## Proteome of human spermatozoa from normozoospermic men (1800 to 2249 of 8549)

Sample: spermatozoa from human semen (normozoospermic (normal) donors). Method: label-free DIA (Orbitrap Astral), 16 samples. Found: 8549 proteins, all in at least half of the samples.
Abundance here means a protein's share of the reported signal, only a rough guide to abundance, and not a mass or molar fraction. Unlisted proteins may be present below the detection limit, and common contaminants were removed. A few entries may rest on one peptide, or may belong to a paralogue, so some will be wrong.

* DUT Deoxyuridine 5'-triphosphate nucleotidohydrolase, mitochondrial: 82 ppm
* ARFIP1 Arfaptin-1: 82 ppm
* GYG1 Glycogenin-1: 81 ppm
* TOMM5 Mitochondrial import receptor subunit TOM5 homolog: 81 ppm
* TBC1D5 TBC1 domain family member 5: 81 ppm
* NAPRT Nicotinate phosphoribosyltransferase: 81 ppm
* GALK1 Galactokinase: 81 ppm
* CIMAP2 Ciliary microtubule-associated protein 2: 81 ppm
* PLOD1 Procollagen-lysine,2-oxoglutarate 5-dioxygenase 1: 81 ppm
* SPATA33 Spermatogenesis-associated protein 33: 81 ppm
* RPL5 Large ribosomal subunit protein uL18: 81 ppm
* ANXA13 Annexin A13: 81 ppm
* THSD4 Thrombospondin type-1 domain-containing protein 4: 81 ppm
* IFT122 Intraflagellar transport protein 122 homolog: 81 ppm
* RABL3 Rab-like protein 3: 80 ppm
* PDLIM5 PDZ and LIM domain protein 5: 80 ppm
* GNPNAT1 Glucosamine 6-phosphate N-acetyltransferase: 80 ppm
* CPA5 Carboxypeptidase A5: 80 ppm
* TMEM50B Transmembrane protein 50B: 80 ppm
* DLEC1 Deleted in lung and esophageal cancer protein 1: 80 ppm
* SCFD1 Sec1 family domain-containing protein 1: 80 ppm
* EIF3H Eukaryotic translation initiation factor 3 subunit H: 80 ppm
* LRRC37A3 Leucine-rich repeat-containing protein 37A3: 80 ppm
* ATP6AP1 V-type proton ATPase subunit S1: 80 ppm
* DNAJA1 DnaJ homolog subfamily A member 1: 80 ppm
* CRYZ Quinone oxidoreductase: 80 ppm
* SKIC8 Superkiller complex protein 8: 80 ppm
* PDILT Protein disulfide-isomerase-like protein of the testis: 80 ppm
* RAB1A Ras-related protein Rab-1A: 80 ppm
* DCTN4 Dynactin subunit 4: 80 ppm
* CFAP96 Cilia-and flagella-associated protein 96: 80 ppm
* EEFSEC Selenocysteine-specific elongation factor: 80 ppm
* LIPE Hormone-sensitive lipase: 80 ppm
* WDR35 WD repeat-containing protein 35: 80 ppm
* PSMG1 Proteasome assembly chaperone 1: 80 ppm
* RIBC1 RIB43A-like with coiled-coils protein 1: 80 ppm
* SRPRB Signal recognition particle receptor subunit beta: 79 ppm
* PLCZ1 1-phosphatidylinositol 4,5-bisphosphate phosphodiesterase zeta-1: 79 ppm
* TMEM120A Transmembrane protein 120A: 79 ppm
* IBA57 Iron-sulfur cluster assembly factor IBA57, mitochondrial: 79 ppm
* ILVBL 2-hydroxyacyl-CoA lyase 2: 79 ppm
* CEP76 Centrosomal protein of 76 kDa: 79 ppm
* TFG Protein TFG: 79 ppm
* DKKL1 Dickkopf-like protein 1: 79 ppm
* FBP2 Fructose-1,6-bisphosphatase isozyme 2: 79 ppm
* SPR Sepiapterin reductase: 79 ppm
* SLC17A5 Sialin: 79 ppm
* ATP1B1 Sodium/potassium-transporting ATPase subunit beta-1: 79 ppm
* RPL10 Large ribosomal subunit protein uL16: 79 ppm
* UNC45A Protein unc-45 homolog A: 79 ppm
* BPNT2 Golgi-resident adenosine 3',5'-bisphosphate 3'-phosphatase: 79 ppm
* TUT7 Terminal uridylyltransferase 7: 79 ppm
* CCDC146 Coiled-coil domain-containing protein 146: 79 ppm
* MOCS2 Molybdopterin synthase catalytic subunit: 79 ppm
* MT-ND4 NADH-ubiquinone oxidoreductase chain 4: 79 ppm
* PHPT1 14 kDa phosphohistidine phosphatase: 79 ppm
* ANKRD18A Ankyrin repeat domain-containing protein 18A: 79 ppm
* HSPA13 Heat shock 70 kDa protein 13: 79 ppm
* KIF5B Kinesin-1 heavy chain: 78 ppm
* TOMM7 Mitochondrial import receptor subunit TOM7 homolog: 78 ppm
* TALDO1 Transaldolase: 78 ppm
* FLII Protein flightless-1 homolog: 78 ppm
* NUP37 Nucleoporin Nup37: 78 ppm
* TTC27 Tetratricopeptide repeat protein 27: 78 ppm
* HNRNPU Heterogeneous nuclear ribonucleoprotein U: 78 ppm
* AP3S2 AP-3 complex subunit sigma-2: 78 ppm, found in 15 of 16
* ARF5 ADP-ribosylation factor 5: 78 ppm
* PHACTR4 Phosphatase and actin regulator 4: 78 ppm, found in 14 of 16
* HERC3 Probable E3 ubiquitin-protein ligase HERC3: 78 ppm
* NRP1 Neuropilin-1: 78 ppm
* RAP1GDS1 Rap1 GTPase-GDP dissociation stimulator 1: 78 ppm
* SPATA3 Spermatogenesis-associated protein 3: 78 ppm
* ALDH6A1 Methylmalonate-semialdehyde/malonate-semialdehyde dehydrogenase [acylating], mitochondrial: 78 ppm
* LGALS1 Galectin-1: 78 ppm
* ELP1 Elongator complex protein 1: 78 ppm
* MYO1F Unconventional myosin-If: 77 ppm
* CISD2 CDGSH iron-sulfur domain-containing protein 2: 77 ppm
* STPG1 O(6)-methylguanine-induced apoptosis 2: 77 ppm
* LRRC47 Leucine-rich repeat-containing protein 47: 77 ppm
* STOM Stomatin: 77 ppm
* RPL8 Large ribosomal subunit protein uL2: 77 ppm
* BLMH Bleomycin hydrolase: 77 ppm
* PRSS37 Probable inactive serine protease 37: 77 ppm
* SLC44A5 Choline transporter-like protein 5: 77 ppm
* HNRNPA2B1 Heterogeneous nuclear ribonucleoproteins A2/B1: 77 ppm
* CDC34 Ubiquitin-conjugating enzyme E2 R1: 77 ppm
* KRTCAP2 Dolichyl-diphosphooligosaccharide--protein glycosyltransferase subunit KCP2: 77 ppm
* DOP1B Protein DOP1B: 77 ppm
* MMAB Corrinoid adenosyltransferase MMAB: 77 ppm
* WNK1 Serine/threonine-protein kinase WNK1: 77 ppm
* DOLPP1 Dolichyldiphosphatase 1: 77 ppm
* TOM1L2 TOM1-like protein 2: 77 ppm
* NME1 Nucleoside diphosphate kinase A: 77 ppm
* ELMOD2 ELMO domain-containing protein 2: 76 ppm
* NEDD8 Ubiquitin-like protein NEDD8: 76 ppm
* IQCF5 IQ domain-containing protein F5: 76 ppm
* COG5 Conserved oligomeric Golgi complex subunit 5: 76 ppm
* BTBD10 BTB/POZ domain-containing protein 10: 76 ppm, found in 14 of 16
* TTC21A Tetratricopeptide repeat protein 21A: 76 ppm
* TBC1D24 TBC1 domain family member 24: 76 ppm
* EHD3 EH domain-containing protein 3: 76 ppm
* PPP4C Serine/threonine-protein phosphatase 4 catalytic subunit: 76 ppm
* AOC1 Diamine oxidase [copper-containing]: 76 ppm
* NHERF1 Na(+)/H(+) exchange regulatory cofactor NHE-RF1: 75 ppm
* BRDT Bromodomain testis-specific protein: 75 ppm
* SEH1L Nucleoporin SEH1: 75 ppm
* SEPTIN6 Septin-6: 75 ppm
* CHMP3 Charged multivesicular body protein 3: 75 ppm
* ELP3 Elongator complex protein 3: 75 ppm
* ALOX12 Polyunsaturated fatty acid lipoxygenase ALOX12: 75 ppm
* DNAJC5 DnaJ homolog subfamily C member 5: 75 ppm
* RPL32 Large ribosomal subunit protein eL32: 75 ppm
* DRG2 Developmentally-regulated GTP-binding protein 2: 75 ppm
* ATP6V1B1 V-type proton ATPase subunit B, kidney isoform: 75 ppm
* CFAP157 Cilia- and flagella-associated protein 157: 75 ppm
* NUDT10 Diphosphoinositol polyphosphate phosphohydrolase 3-alpha: 75 ppm
* CAMK4 Calcium/calmodulin-dependent protein kinase type IV: 75 ppm
* GSDMD Gasdermin-D: 75 ppm
* ZSWIM2 E3 ubiquitin-protein ligase ZSWIM2: 75 ppm, found in 15 of 16
* PKN2 Serine/threonine-protein kinase N2: 75 ppm
* ALDH3A2 Aldehyde dehydrogenase family 3 member A2: 75 ppm
* HDLBP Vigilin: 75 ppm
* ABCG2 Broad substrate specificity ATP-binding cassette transporter ABCG2: 75 ppm
* HSD17B8 (3R)-3-hydroxyacyl-CoA dehydrogenase: 75 ppm
* CETN1 Centrin-1: 75 ppm
* SELENOP Selenoprotein P: 75 ppm
* PROCA1 Protein PROCA1: 75 ppm
* PDP1 [Pyruvate dehydrogenase [acetyl-transferring]]-phosphatase 1, mitochondrial: 75 ppm
* RPL21 Large ribosomal subunit protein eL21: 75 ppm
* FUT8 Alpha-(1,6)-fucosyltransferase: 75 ppm
* DPP3 Dipeptidyl peptidase 3: 74 ppm
* SPOCK1 Testican-1: 74 ppm
* ETHE1 Persulfide dioxygenase ETHE1, mitochondrial: 74 ppm
* CPNE1 Copine-1: 74 ppm
* VPS28 Vacuolar protein sorting-associated protein 28 homolog: 74 ppm
* PPP2R5D Serine/threonine-protein phosphatase 2A 56 kDa regulatory subunit delta isoform: 74 ppm
* RAB5C Ras-related protein Rab-5C: 74 ppm
* CHORDC1 Cysteine and histidine-rich domain-containing protein 1: 74 ppm
* LMNTD2 Lamin tail domain-containing protein 2: 74 ppm
* FBXO6 F-box only protein 6: 74 ppm
* DTYMK Thymidylate kinase: 74 ppm
* HERC4 Probable E3 ubiquitin-protein ligase HERC4: 74 ppm
* CFAP61 Cilia- and flagella-associated protein 61: 74 ppm
* P0DOX5 Immunoglobulin gamma-1 heavy chain: 74 ppm
* TEX26 Testis-expressed protein 26: 74 ppm
* DRC3 Dynein regulatory complex subunit 3: 74 ppm
* CFAP263 Cilia- and flagella-associated protein 263: 74 ppm
* TK2 Thymidine kinase 2, mitochondrial: 74 ppm
* NIPSNAP1 Protein NipSnap homolog 1: 74 ppm
* CPT1A Carnitine O-palmitoyltransferase 1, liver isoform: 74 ppm
* CATSPERG Cation channel sperm-associated auxiliary subunit gamma: 74 ppm
* TEX47 Testis-expressed protein 47: 74 ppm
* ROCK2 Rho-associated protein kinase 2: 74 ppm
* POGLUT2 Protein O-glucosyltransferase 2: 74 ppm, found in 15 of 16
* NADK2 NAD kinase 2, mitochondrial: 74 ppm
* KNSTRN Small kinetochore-associated protein: 74 ppm
* CCDC200 Coiled-coil domain-containing protein 200: 74 ppm
* GNMT Glycine N-methyltransferase: 73 ppm
* SNAP23 Synaptosomal-associated protein 23: 73 ppm
* AK2 Adenylate kinase 2, mitochondrial: 73 ppm
* IPO13 Importin-13: 73 ppm
* SLC27A4 Long-chain fatty acid transport protein 4: 73 ppm
* CLCN7 H(+)/Cl(-) exchange transporter 7: 73 ppm
* TMEM30A Cell cycle control protein 50A: 73 ppm
* ACAD11 Acyl-CoA dehydrogenase family member 11: 73 ppm
* TXNDC12 Thioredoxin domain-containing protein 12: 73 ppm
* TKTL2 Transketolase-like protein 2: 73 ppm
* CFAP276 Cilia- and flagella-associated protein 276: 73 ppm
* PGM1 Phosphoglucomutase-1: 73 ppm
* IFT70A Intraflagellar transport protein 70A: 73 ppm
* PRSS12 Neurotrypsin: 73 ppm
* SKIC2 Superkiller complex protein 2: 73 ppm
* LRBA Lipopolysaccharide-responsive and beige-like anchor protein: 72 ppm
* IMMP1L Mitochondrial inner membrane protease subunit 1: 72 ppm
* DGKA Diacylglycerol kinase alpha: 72 ppm
* CHCHD3 MICOS complex subunit MIC19: 72 ppm
* OLA1 Obg-like ATPase 1: 72 ppm
* SERINC3 Serine incorporator 3: 72 ppm
* YARS2 Tyrosine--tRNA ligase, mitochondrial: 72 ppm
* TRAPPC13 Trafficking protein particle complex subunit 13: 72 ppm
* RPL35 Large ribosomal subunit protein uL29: 72 ppm
* SCPEP1 Retinoid-inducible serine carboxypeptidase: 72 ppm
* DDAH2 Putative hydrolase DDAH2: 72 ppm
* CERK Ceramide kinase: 72 ppm
* SAXO4 Stabilizer of axonemal microtubules 4: 72 ppm
* PHKG2 Phosphorylase b kinase gamma catalytic chain, liver/testis isoform: 72 ppm
* SCARB2 Lysosome membrane protein 2: 72 ppm
* MAT2B Methionine adenosyltransferase 2 subunit beta: 72 ppm
* ADK Adenosine kinase: 72 ppm
* UMPS Uridine 5'-monophosphate synthase: 72 ppm
* MAGEA4 Melanoma-associated antigen 4: 72 ppm
* CRYBG3 Very large A-kinase anchor protein: 72 ppm
* SEC62 Translocation protein SEC62: 71 ppm
* LRRC74A Leucine-rich repeat-containing protein 74A: 71 ppm
* AGPAT5 1-acyl-sn-glycerol-3-phosphate acyltransferase epsilon: 71 ppm
* SEL1L Protein sel-1 homolog 1: 71 ppm
* ZNF585B Zinc finger protein 585B: 71 ppm, found in 14 of 16
* FNTA Protein farnesyltransferase/geranylgeranyltransferase type-1 subunit alpha: 71 ppm
* TMUB1 Transmembrane and ubiquitin-like domain-containing protein 1: 71 ppm
* GNS N-acetylglucosamine-6-sulfatase: 71 ppm
* ERI3 ERI1 exoribonuclease 3: 71 ppm
* LRP2BP LRP2-binding protein: 71 ppm
* GYS1 Glycogen [starch] synthase, muscle: 71 ppm
* EPS8L2 Epidermal growth factor receptor kinase substrate 8-like protein 2: 71 ppm
* RAE1 mRNA export factor RAE1: 71 ppm
* AIP AH receptor-interacting protein: 71 ppm
* STARD10 START domain-containing protein 10: 71 ppm
* SLC26A3 Chloride anion exchanger: 71 ppm
* TMEM109 Voltage-gated monoatomic cation channel TMEM109: 71 ppm
* MOB1B MOB kinase activator 1B: 71 ppm
* TJP2 Tight junction protein 2: 71 ppm
* LACTB Serine beta-lactamase-like protein LACTB, mitochondrial: 71 ppm
* ABCF3 ATP-binding cassette sub-family F member 3: 71 ppm
* CHRDL2 Chordin-like protein 2: 71 ppm
* SERPINB8 Serpin B8: 71 ppm
* LMNA Prelamin-A/C: 70 ppm
* CAPS Calcyphosin: 70 ppm
* GNE Bifunctional UDP-N-acetylglucosamine 2-epimerase/N-acetylmannosamine kinase: 70 ppm
* XKR3 XK-related protein 3: 70 ppm
* NT5DC1 5'-nucleotidase domain-containing protein 1: 70 ppm
* IMPDH2 Inosine-5'-monophosphate dehydrogenase 2: 70 ppm
* NSFL1C NSFL1 cofactor p47: 70 ppm
* RAB13 Ras-related protein Rab-13: 70 ppm
* RALA Ras-related protein Ral-A: 70 ppm
* NPM1 Nucleophosmin: 70 ppm
* SAMD15 Sterile alpha motif domain-containing protein 15: 70 ppm
* PPP2R2A Serine/threonine-protein phosphatase 2A 55 kDa regulatory subunit B alpha isoform: 70 ppm
* ASNS Asparagine synthetase [glutamine-hydrolyzing]: 70 ppm
* CARMIL1 F-actin-uncapping protein LRRC16A: 70 ppm
* RPS4Y1 Small ribosomal subunit protein eS4, Y isoform 1: 70 ppm
* CFAP299 Cilia- and flagella-associated protein 299: 70 ppm
* SNX2 Sorting nexin-2: 70 ppm
* STRAP Serine-threonine kinase receptor-associated protein: 70 ppm
* FXR2 RNA-binding protein FXR2: 69 ppm
* SLC9B1 Sodium/hydrogen exchanger 9B1: 69 ppm
* NIBAN1 Protein Niban 1: 69 ppm
* SLC6A16 Orphan sodium- and chloride-dependent neurotransmitter transporter NTT5: 69 ppm
* ADSS2 Adenylosuccinate synthetase isozyme 2: 69 ppm
* HNMT Histamine N-methyltransferase: 69 ppm
* GALNT7 N-acetylgalactosaminyltransferase 7: 69 ppm
* RASSF2 Ras association domain-containing protein 2: 69 ppm
* QSOX1 Sulfhydryl oxidase 1: 69 ppm
* CTSH Pro-cathepsin H: 69 ppm
* LBR Delta(14)-sterol reductase LBR: 69 ppm
* CD63 CD63 antigen: 69 ppm
* COX6A1 Cytochrome c oxidase subunit 6A1, mitochondrial: 69 ppm
* RUFY1 RUN and FYVE domain-containing protein 1: 69 ppm
* RABL2A Rab-like protein 2A: 69 ppm
* RANGRF Ran guanine nucleotide release factor: 69 ppm
* SPEM2 Uncharacterized protein SPEM2: 69 ppm
* PTGS2 Prostaglandin G/H synthase 2: 69 ppm
* SLC25A14 Brain mitochondrial carrier protein 1: 69 ppm
* ADCK5 Uncharacterized aarF domain-containing protein kinase 5: 69 ppm
* ANXA11 Annexin A11: 69 ppm
* MTRR Methionine synthase reductase: 68 ppm
* TFB1M Dimethyladenosine transferase 1, mitochondrial: 68 ppm, found in 11 of 16
* C8orf74 Uncharacterized protein C8orf74: 68 ppm
* UBE2L3 Ubiquitin-conjugating enzyme E2 L3: 68 ppm
* ALAD Delta-aminolevulinic acid dehydratase: 68 ppm
* SPOCK3 Testican-3: 68 ppm
* TSBP1 Testis-expressed basic protein 1: 68 ppm
* RMC1 Regulator of MON1-CCZ1 complex: 68 ppm
* LRRC72 Leucine-rich repeat-containing protein 72: 68 ppm
* NAXE NAD(P)H-hydrate epimerase: 68 ppm
* LPIN1 Phosphatidate phosphatase LPIN1: 68 ppm
* LRRC75A Leucine-rich repeat-containing protein 75A: 68 ppm
* UBE3A Ubiquitin-protein ligase E3A: 68 ppm
* TES Testin: 68 ppm
* PMPCB Mitochondrial-processing peptidase subunit beta: 68 ppm
* SPATA4 Spermatogenesis-associated protein 4: 68 ppm
* RGPD8 RANBP2-like and GRIP domain-containing protein 8: 68 ppm
* LPCAT2 Lysophosphatidylcholine acyltransferase 2: 67 ppm
* GLUD1 Glutamate dehydrogenase 1, mitochondrial: 67 ppm
* NDUFAF3 NADH dehydrogenase [ubiquinone] 1 alpha subcomplex assembly factor 3: 67 ppm
* PYGL Glycogen phosphorylase, liver form: 67 ppm
* C2CD6 Cation channel sperm-associated targeting subunit tau: 67 ppm
* ORMDL1 ORM1-like protein 1: 67 ppm
* NUP43 Nucleoporin Nup43: 67 ppm
* PRSS58 Serine protease 58: 67 ppm
* PPP5C Serine/threonine-protein phosphatase 5: 67 ppm
* OSTF1 Osteoclast-stimulating factor 1: 67 ppm
* ATXN10 Ataxin-10: 67 ppm
* GCLC Glutamate--cysteine ligase catalytic subunit: 67 ppm
* IFT56 Intraflagellar transport protein 56: 67 ppm
* EIF2B4 Translation initiation factor eIF2B subunit delta: 67 ppm
* VWA1 von Willebrand factor A domain-containing protein 1: 67 ppm
* PREB Guanine nucleotide-exchange factor SEC12: 67 ppm
* C6orf163 Uncharacterized protein C6orf163: 66 ppm
* ATG4B Cysteine protease ATG4B: 66 ppm
* WFDC2 WAP four-disulfide core domain protein 2: 66 ppm
* SORT1 Sortilin: 66 ppm
* TIMM9 Mitochondrial import inner membrane translocase subunit Tim9: 66 ppm
* GOLM2 Protein GOLM2: 66 ppm
* APPL1 DCC-interacting protein 13-alpha: 66 ppm
* TBK1 Serine/threonine-protein kinase TBK1: 66 ppm
* RPS27 Small ribosomal subunit protein eS27: 66 ppm
* RSPH3 Radial spoke head protein 3 homolog: 66 ppm
* CATSPERE Cation channel sperm-associated auxiliary subunit epsilon: 66 ppm
* TNPO1 Transportin-1: 66 ppm
* SH3GL3 Endophilin-A3: 66 ppm
* TRAPPC5 Trafficking protein particle complex subunit 5: 65 ppm
* NAA10 N-alpha-acetyltransferase 10: 65 ppm
* EIF2B1 Translation initiation factor eIF2B subunit alpha: 65 ppm
* MORN3 MORN repeat-containing protein 3: 65 ppm
* HMGCS1 Hydroxymethylglutaryl-CoA synthase, cytoplasmic: 65 ppm
* NSDHL Sterol-4-alpha-carboxylate 3-dehydrogenase, decarboxylating: 65 ppm
* PSMD10 26S proteasome non-ATPase regulatory subunit 10: 65 ppm
* IQCF1 IQ domain-containing protein F1: 65 ppm
* ALG9 Alpha-1,2-mannosyltransferase ALG9: 65 ppm
* EIF2S2 Eukaryotic translation initiation factor 2 subunit 2: 65 ppm
* PCBD1 Pterin-4-alpha-carbinolamine dehydratase: 65 ppm
* RANBP6 Ran-binding protein 6: 65 ppm
* UBE2R2 Ubiquitin-conjugating enzyme E2 R2: 65 ppm
* RPL10A Large ribosomal subunit protein uL1: 65 ppm
* OPA3 Optic atrophy 3 protein: 65 ppm
* NDUFAF4 NADH dehydrogenase [ubiquinone] 1 alpha subcomplex assembly factor 4: 65 ppm
* CLYBL Citramalyl-CoA lyase, mitochondrial: 64 ppm
* PPP2R5C Serine/threonine-protein phosphatase 2A 56 kDa regulatory subunit gamma isoform: 64 ppm
* TSTD1 Thiosulfate:glutathione sulfurtransferase: 64 ppm
* HOXD12 Homeobox protein Hox-D12: 64 ppm
* CAB39L Calcium-binding protein 39-like: 64 ppm
* HS1BP3 HCLS1-binding protein 3: 64 ppm
* CFAP184 Cilia- and flagella-associated protein 184: 64 ppm
* ARFGEF2 Brefeldin A-inhibited guanine nucleotide-exchange protein 2: 64 ppm
* PRAF2 PRA1 family protein 2: 64 ppm
* SDF4 45 kDa calcium-binding protein: 64 ppm
* BASP1 Brain acid soluble protein 1: 64 ppm
* ARPC1B Actin-related protein 2/3 complex subunit 1B: 64 ppm
* DDI1 Protein DDI1 homolog 1: 64 ppm
* FIS1 Mitochondrial fission 1 protein: 64 ppm
* CHCHD6 MICOS complex subunit MIC25: 64 ppm
* IFT27 Intraflagellar transport protein 27 homolog: 64 ppm
* NPTN Neuroplastin: 64 ppm
* NCLN BOS complex subunit NCLN: 63 ppm
* SVIP Small VCP/p97-interacting protein: 63 ppm
* IQCF2 IQ domain-containing protein F2: 63 ppm
* SYNCRIP Heterogeneous nuclear ribonucleoprotein Q: 63 ppm
* RAB8B Ras-related protein Rab-8B: 63 ppm
* SPATA31D1 Spermatogenesis-associated protein 31D1: 63 ppm
* ETFRF1 Electron transfer flavoprotein regulatory factor 1: 63 ppm
* COTL1 Coactosin-like protein: 63 ppm
* FAHD2B Oxaloacetate tautomerase FAHD2B, mitochondrial: 63 ppm
* GMPR GMP reductase 1: 63 ppm
* TPP1 Tripeptidyl-peptidase 1: 63 ppm
* TF Serotransferrin: 63 ppm
* UAP1L1 UDP-N-acetylhexosamine pyrophosphorylase-like protein 1: 63 ppm
* NAGA Alpha-N-acetylgalactosaminidase: 63 ppm
* ATG7 Ubiquitin-like modifier-activating enzyme ATG7: 63 ppm
* TSNAX Translin-associated protein X: 63 ppm
* PCBP3 Poly(rC)-binding protein 3: 63 ppm
* SPPL2A Signal peptide peptidase-like 2A: 63 ppm
* NDUFB6 NADH dehydrogenase [ubiquinone] 1 beta subcomplex subunit 6: 63 ppm
* DYNC2H1 Cytoplasmic dynein 2 heavy chain 1: 63 ppm
* USP40 Ubiquitin carboxyl-terminal hydrolase 40: 63 ppm
* PITPNA Phosphatidylinositol transfer protein alpha isoform: 63 ppm
* DDX4 Probable ATP-dependent RNA helicase DDX4: 63 ppm
* BSCL2 Seipin: 63 ppm
* ANKFY1 Rabankyrin-5: 63 ppm
* WFS1 Wolframin: 63 ppm
* DIAPH1 Protein diaphanous homolog 1: 63 ppm
* FAM161A Protein FAM161A: 62 ppm
* ABCD3 ATP-binding cassette sub-family D member 3: 62 ppm
* ANK3 Ankyrin-3: 62 ppm
* ARL4A ADP-ribosylation factor-like protein 4A: 62 ppm
* PBDC1 Protein PBDC1: 62 ppm
* FAM118B Protein FAM118B: 62 ppm
* TIMM44 Mitochondrial import inner membrane translocase subunit TIM44: 62 ppm
* MYO1B Unconventional myosin-Ib: 62 ppm
* ANKAR Ankyrin and armadillo repeat-containing protein: 62 ppm
* SLC26A2 Sulfate transporter: 62 ppm
* FOCAD Focadhesin: 62 ppm
* RPS26 Small ribosomal subunit protein eS26: 62 ppm
* CSTB Cystatin-B: 62 ppm
* COPS7B COP9 signalosome complex subunit 7b: 62 ppm
* UBA3 NEDD8-activating enzyme E1 catalytic subunit: 62 ppm
* EPS15 Epidermal growth factor receptor substrate 15: 62 ppm
* SEC14L2 SEC14-like protein 2: 62 ppm
* DYNC1LI2 Cytoplasmic dynein 1 light intermediate chain 2: 61 ppm
* TXNDC5 Thioredoxin domain-containing protein 5: 61 ppm
* RPL27 Large ribosomal subunit protein eL27: 61 ppm
* PDCD4 Programmed cell death protein 4: 61 ppm
* PAIP1 Polyadenylate-binding protein-interacting protein 1: 61 ppm
* PPOX Protoporphyrinogen oxidase: 61 ppm
* SLC25A21 Mitochondrial 2-oxodicarboxylate carrier: 61 ppm
* C6orf89 Bombesin receptor-activated protein C6orf89: 61 ppm
* SPATA31A1 Spermatogenesis-associated protein 31A1: 61 ppm
* LYPLA2 Acyl-protein thioesterase 2: 61 ppm
* CBR4 3-oxoacyl-[acyl-carrier-protein] reductase: 61 ppm
* IMPACT Protein IMPACT: 61 ppm
* ERLN Endoregulin: 61 ppm
* MUC5B Mucin-5B: 61 ppm
* BRAF Serine/threonine-protein kinase B-raf: 61 ppm
* ZDHHC20 Palmitoyltransferase ZDHHC20: 61 ppm
* THEM6 Protein THEM6: 61 ppm
* SPAG16 Sperm-associated antigen 16 protein: 61 ppm
* CCDC38 Coiled-coil domain-containing protein 38: 61 ppm
* NEU1 Sialidase-1: 61 ppm
* RPLP1 Large ribosomal subunit protein P1: 61 ppm
* CIMIP3 Ciliary microtubule inner protein 3: 60 ppm
* UBL4B Ubiquitin-like protein 4B: 60 ppm
* CIMIP1 Ciliary microtubule inner protein 1: 60 ppm
* MOB2 MOB kinase activator 2: 60 ppm
* FSD1L FSD1-like protein: 60 ppm
* GSTA1 Glutathione S-transferase A1: 60 ppm
* CDC5L Cell division cycle 5-like protein: 60 ppm
* RNF139 E3 ubiquitin-protein ligase RNF139: 60 ppm
* AHCYL2 Adenosylhomocysteinase 3: 60 ppm
* MICOS13 MICOS complex subunit MIC13: 60 ppm
* NUP85 Nuclear pore complex protein Nup85: 60 ppm
* ANTXRL Anthrax toxin receptor-like: 60 ppm
* BTD Biotinidase: 60 ppm
* PLBD1 Phospholipase B-like 1: 59 ppm
* BCAR1 Breast cancer anti-estrogen resistance protein 1: 59 ppm
* GLA Alpha-galactosidase A: 59 ppm
* CYBB NADPH oxidase 2: 59 ppm
* SCO1 Protein SCO1 homolog, mitochondrial: 59 ppm
* GALC Galactocerebrosidase: 59 ppm
* ALOX5AP Arachidonate 5-lipoxygenase-activating protein: 59 ppm
* QNG1 Queuosine 5'-phosphate N-glycosylase/hydrolase: 59 ppm
* MCTS1 Malignant T-cell-amplified sequence 1: 59 ppm
* TWF2 Twinfilin-2: 59 ppm
* SLC33A1 Acetyl-coenzyme A transporter 1: 59 ppm
* EHD1 EH domain-containing protein 1: 59 ppm
* IPO9 Importin-9: 59 ppm
* STAT5B Signal transducer and activator of transcription 5B: 59 ppm
* SYT7 Synaptotagmin-7: 59 ppm
* LMNB1 Lamin-B1: 59 ppm
* USE1 Vesicle transport protein USE1: 59 ppm
* EMC1 ER membrane protein complex subunit 1: 59 ppm
* THOP1 Thimet oligopeptidase: 59 ppm
* DHCR7 7-dehydrocholesterol reductase: 59 ppm
* SFRP1 Secreted frizzled-related protein 1: 59 ppm
* SRPRA Signal recognition particle receptor subunit alpha: 59 ppm
* UBE2V2 Ubiquitin-conjugating enzyme E2 variant 2: 59 ppm
* MYO5A Unconventional myosin-Va: 58 ppm
* ACTR10 Actin-related protein 10: 58 ppm
* RFT1 Man(5)GlcNAc(2)-PP-dolichol translocation protein RFT1: 58 ppm
* Q6ZUG5 Uncharacterized protein FLJ43738: 58 ppm
* TWF1 Twinfilin-1: 58 ppm
* PPP2R5E Serine/threonine-protein phosphatase 2A 56 kDa regulatory subunit epsilon isoform: 58 ppm
* MAP2K4 Dual specificity mitogen-activated protein kinase kinase 4: 58 ppm
* C10orf53 UPF0728 protein C10orf53: 58 ppm
* FAM221B Protein FAM221B: 58 ppm
* ATL1 Atlastin-1: 58 ppm
* USP2 Ubiquitin carboxyl-terminal hydrolase 2: 58 ppm
* STK33 Serine/threonine-protein kinase 33: 58 ppm
* BCAP29 B-cell receptor-associated protein 29: 58 ppm
* TNFAIP8L1 Tumor necrosis factor alpha-induced protein 8-like protein 1: 58 ppm
* MDK Midkine: 58 ppm
* VAC14 Protein VAC14 homolog: 58 ppm